**Metabolites in TRAP1-knockout versus wild-type human HEK293 cells**

TRAP1 is the mitochondrial member of the Hsp90 chaperone family and helps maintain respiratory and metabolic enzymes inside mitochondria. A TRAP1 knockout line of HEK293 cells was made by CRISPR/Cas9 and compared with parental cells. Both were grown in complete DMEM and given DMSO vehicle for 18 h. Polar metabolites were then extracted in cold methanol and measured by HILIC LC-MS in negative ion mode.

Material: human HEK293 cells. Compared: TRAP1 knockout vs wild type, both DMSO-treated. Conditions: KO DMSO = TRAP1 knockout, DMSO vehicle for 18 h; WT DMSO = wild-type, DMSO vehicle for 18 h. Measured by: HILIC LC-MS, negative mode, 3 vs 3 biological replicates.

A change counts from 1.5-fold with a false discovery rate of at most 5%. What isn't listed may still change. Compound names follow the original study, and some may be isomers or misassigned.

Of 362 compounds tested, 8 were higher and 9 lower in “KO DMSO” than in “WT DMSO”.

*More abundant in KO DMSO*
• Fructose 6-phosphate: 2.8×, 3/3 agree, q=0.006
• IMP: 2.5×, 3/3 agree, q=0.05
• 5-Aminoimidazole ribonucleotide: 2×, 3/3 agree, q=0.02
• N-Acetylaspartylglutamic acid: 1.7×, 3/3 agree, q=0.006
• Glycerophosphocholine: 1.7×, 3/3 agree, q=0.004
• GABA: 1.6×, 3/3 agree, q=0.009
• 2-Aminomuconic acid: 1.5×, 3/3 agree, q=0.02
• 5-Aminopentanoic acid: 1.5×, 3/3 agree, q=0.002

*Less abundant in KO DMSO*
• Cysteinesulfinic acid: 23×, 3/3 agree, q=0.002
• Aminoadipic acid: 2×, 3/3 agree, q=0.004
• Glycerophosphoinositol: 1.9×, 3/3 agree, q=0.007
• D-2-Hydroxyglutaric acid: 1.6×, 3/3 agree, q=0.004
• Glutamylaspartic acid: 1.6×, 3/3 agree, q=0.01
• myo-Inositol: 1.6×, 3/3 agree, q=0.004
• Sorbose: 1.5×, 3/3 agree, q=0.006
• D-glycero-L-galacto-Octulose: 1.5×, 3/3 agree, q=0.006
• Ribitol: 1.5×, 3/3 agree, q=0.01

Cysteinesulfinic acid, the product of cysteine oxidation on the route to hypotaurine and taurine, falls most strongly in the knockout, while fructose 6-phosphate and the purine-synthesis intermediates IMP and 5-aminoimidazole ribonucleotide rise. The knockout is a single engineered line compared with its parent, so some differences may reflect clonal variation. Many annotations rest on accurate mass alone and are putative.